Canis lupus NUDT3 (Nudix hydrolase 3)

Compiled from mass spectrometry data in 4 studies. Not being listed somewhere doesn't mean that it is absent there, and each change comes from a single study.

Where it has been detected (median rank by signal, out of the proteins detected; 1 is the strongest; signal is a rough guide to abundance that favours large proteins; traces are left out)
* mammary tumor; rank 1100 of 2000 (1 study)
* endothelial colony-forming cells; rank 3700 of 7200 (1 study)

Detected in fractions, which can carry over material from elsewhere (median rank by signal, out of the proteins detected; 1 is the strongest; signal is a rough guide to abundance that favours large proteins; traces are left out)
* duodenum, mucus; rank 870 of 3300 (1 study)
* jejunum, mucus; rank 890 of 3500 (1 study)

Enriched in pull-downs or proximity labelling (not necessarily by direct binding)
* Pals1-APEX2-EGFP (0 min) vs NES-APEX2 control — streptavidin pull-downs of APEX2 proximity-labelled proteins from MDCK-II cells — 3.1x (n=4)